Na(+)-malate symporter (maeN) in Bacillus subtilis

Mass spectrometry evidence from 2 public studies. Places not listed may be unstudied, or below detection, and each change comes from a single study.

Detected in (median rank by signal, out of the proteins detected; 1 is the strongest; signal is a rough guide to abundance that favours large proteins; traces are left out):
• cultured cells: rank 1100 of 1700 (1 study)

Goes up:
• pellicle biofilm of Bacillus subtilis NCIB 3610 | 20 h vs 8 h of biofilm growth | 3-fold (n=3)
• pellicle biofilm of Bacillus subtilis NCIB 3610 | 32 h vs 8 h of biofilm growth | 5.5-fold (n=3)